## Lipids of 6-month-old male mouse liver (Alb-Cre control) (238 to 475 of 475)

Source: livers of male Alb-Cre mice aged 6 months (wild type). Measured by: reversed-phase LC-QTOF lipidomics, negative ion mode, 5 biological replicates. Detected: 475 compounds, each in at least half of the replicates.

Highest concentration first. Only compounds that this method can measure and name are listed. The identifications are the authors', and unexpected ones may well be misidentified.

* PE 19:0_22:6
* Cer 18:1;O2/25:0
* DMPE 14:0_16:0
* PG 16:0_20:3
* PE 15:0_22:6
* PE 16:0_18:0
* HexCer 18:1;O2/23:0
* PS 20:4_22:6
* FAHFA 22:6_22:3
* PG 20:3_22:6
* CL 18:2_18:2_18:2_18:3
* LPI 20:3
* PS P-16:0_22:6
* PG 16:1_22:6
* PI 18:0_20:2
* DGGA 16:0_22:6
* PI 20:0_20:3
* PE O-40:9
* PE 18:0_22:3
* FA 24:1
* PE O-20:0_18:2
* Cer 18:0;O2/22:0
* PA 16:0_18:2
* Cer 18:0;O2/24:0
* PG 18:1_20:3
* DMPE 18:0_18:1
* Cer 18:0;O2/23:0
* PI 19:1_20:4
* PG 18:0_18:1
* PE 18:1_22:1
* PG 16:1_18:1
* LPE 16:1
* PG 20:4_22:4
* PE 18:0_24:4
* LPS 20:4
* PE 15:0_20:4
* CL 16:1_18:1_16:1_18:2
* DGGA 16:0_18:2
* OxPE 16:0_22:6
* PE 17:0_18:1
* PE 40:4
* PE 20:4_22:0
* PS 16:0_20:5
* PI 15:1_20:1
* FAHFA 18:1_18:0
* LPI 18:2
* PI 38:2
* PI 18:1_20:3;O
* PI 18:0_20:5
* PG 18:0_20:4
* PG 16:1_18:2
* PI 19:0_20:3
* PG 16:0_20:4
* PS P-16:0_20:4
* PE 14:0_22:6
* PA 16:0_20:4
* PG 18:3_22:6
* Cer 18:1;O2/18:0
* Cer 18:0;O3/24:1
* PE 18:2_22:1
* PG 22:4_22:6
* PG 18:2_18:3
* PI 17:0_20:3
* ST 29:1;O;S
* PE 18:2_20:1
* LPS 22:6
* PG 18:1_20:2
* Cer 18:0;O3/22:0
* PE 19:1_22:6
* PE 18:1_22:0
* Cer 18:0;O2/22:1
* LPE 20:3
* PE 18:1_19:0
* PE 18:2_19:1
* LPA 16:0
* PS 38:1
* PG 18:1_20:1
* PA 16:0_22:6
* PG 20:1_22:6
* LPE 20:1
* ST 28:2;O;S
* PS 38:7
* PE O-20:0_16:0
* PE 18:0_18:0
* PS P-18:0_22:5
* PE 17:1_18:2
* Cer 18:0;O3/24:0
* PI 20:4_20:4
* Cer 18:0;O2/20:0
* DMPE 18:0_22:6
* PA 18:0_20:4
* MLCL 18:2_18:2_18:2
* PE 19:0_20:3
* Cer 18:1;O2/19:0
* CL 18:1_18:2_18:2_20:3
* Cer 18:2;O2/22:1
* FAHFA 22:5_22:3
* Cer 18:2;O2/24:2
* PI 18:2_19:0
* Cer 18:0;O2/21:0
* HexCer 18:1;O2/22:1
* LPI 17:0
* HexCer 18:1;O2/20:0
* LPE O-20:0
* Cer 18:2;O2/21:0
* LPE 17:0
* LPG 22:4
* PE 16:0_17:1
* PG 20:5_22:6
* PG 16:0_16:1
* PG 22:5_22:5
* Cer 18:2;O2/20:0
* DGGA 16:1_18:2
* Cer 18:0;O2/16:0
* SL 16:0;O_16:0;O
* HexCer 18:1;O2/21:0
* PE P-16:0_16:0
* PE O-18:0_16:0
* PE 42:5
* Cer 18:0;O2/24:2
* MLCL 18:2_18:2_18:1
* LPS 16:0
* LPI 19:0
* PI 18:3_20:4
* PA 16:1_18:2
* DGGA 16:1_22:6
* Cer 18:1;O2/15:0
* Cer 18:2;O2/25:0
* CerP 40:1;O2
* LPE 20:0
* LPI 20:0
* PG 38:5
* PG 20:3_22:4
* PA 16:1_20:4
* OxPI 18:0_20:4
* DGGA 18:1_18:2
* CerP 42:2;O2
* PA 18:1_18:1
* PG 22:4_22:4
* DGGA 16:0_18:1
* DGGA 16:0_20:4
* PI 20:0_22:6
* LNAPE 20:4_16:0
* Cer 18:1;O2/26:1
* CL 16:1_16:1_16:1_18:2
* HexCer 18:0;O2/23:0
* CL 70:3
* Cer 18:0;O2/19:0
* HexCer 18:1;O2/24:2
* Cer 18:1;O2/26:0
* PA 16:0_16:1
* HexCer 18:1;O2/16:0
* PG 18:2_20:0
* LPS 18:1
* HexCer 18:0;O2/22:0
* PA 14:0_18:2
* Cer 18:0;O2/18:0
* PE 18:1_24:0
* LPI 22:4
* PG 17:1_22:6
* DLCL 18:2_18:2
* Cer 18:0;O3/23:0
* DGGA 16:0_16:1
* PG 18:1_22:3
* PG 17:0_18:2
* Cer 34:2;O2
* HBMP 16:0_18:1_18:2
* PG 17:1_18:1
* Cer 18:2;O2/26:1
* LPE 20:2
* HexCer 16:0;O2/26:0;O
* HexCer 16:0;O2/26:1;O
* GM3 34:1;2O
* OxPI 38:4
* PG 16:0_18:0
* DGGA 18:2_18:3
* Cer 18:0;O3/16:0
* Cer 18:1;O2/26:2
* PI 18:1_20:3
* PG 16:1_18:3
* Cer 18:1;O2/17:0
* Cer 60:0;O3
* BMP 16:0_18:2_18:2
* Cer 58:0;O3
* LPE 22:3
* Cer 18:0;O3/20:0
* PG 16:0_17:1
* DGGA 18:1_22:6
* HexCer 18:0;O2/25:0
* PG 17:1_18:2
* Cer 18:0;O2/25:0
* Cer 58:1;O3
* Cer 42:1;O2
* HexCer 18:0;O2/24:1
* Cer 36:2;O2
* PG 18:0_22:6
* HBMP 62:12
* Cer 42:0;O3
* HexCer 18:0;O2/24:0
* Cer 42:2;O2
* PG 16:1_16:1
* PG 16:0_16:0
* HexCer 18:1;O2/25:0 or HexCer 43:1;O2
* HBMP 52:1
* HBMP 16:0_18:1_22:6
* HexCer 18:0;O3/23:0;O
* Cer 18:0;O2/20:1
* Cer 18:0;O3/24:2
* Cer 40:0;O3
* HBMP 60:12
* HBMP 18:1_22:6_22:6
* Cer 18:0;O2/26:1
* PG 16:1_20:4
* PG 18:1_18:1
* HexCer 18:0;O2/22:1
* HexCer 18:0;O2/20:0
* HexCer 18:1;O2/19:0
* Cer 18:0;O2/15:0
* Cer 44:2;O3
* HexCer 18:0;O2/24:2
* Cer 18:0;O3/18:0
* HexCer 18:1;O2/26:1
* Cer 18:2;O2/19:0
* Cer 44:1;O2
* HexCer 18:0;O2/14:0
* HexCer 18:1;O2/18:0
* Cer 18:2;O2/18:1 or Cer 18:1;O2/18:2
* Cer 34:1;O2
* Cer 18:0;O2/17:0
* Cer 38:3;O2
* Cer 18:0;O2/18:1
* Cer 18:0;O2/16:1
* HexCer 18:1;O2/17:0
* HexCer 18:0;O2/18:0
* HexCer 18:0;O2/26:0
* Cer 18:2;O2/17:0
* HexCer 18:0;O2/26:1
* HexCer 18:0;O2/19:0